== 5579417, Transferrin, Aedes aegypti ==

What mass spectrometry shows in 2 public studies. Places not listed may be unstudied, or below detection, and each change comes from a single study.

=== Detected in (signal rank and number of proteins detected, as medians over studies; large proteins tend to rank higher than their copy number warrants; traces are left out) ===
- larva | rank 180 of 860 (1 study)
- embryo (Aedes aegypti with Wolbachia pipientis) | rank 280 of 1000 (1 study)
- adult female | rank 200 of 450 (1 study)

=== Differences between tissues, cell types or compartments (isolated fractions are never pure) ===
- Aedes aegypti | early embryo vs testis | 23-fold higher (n=3)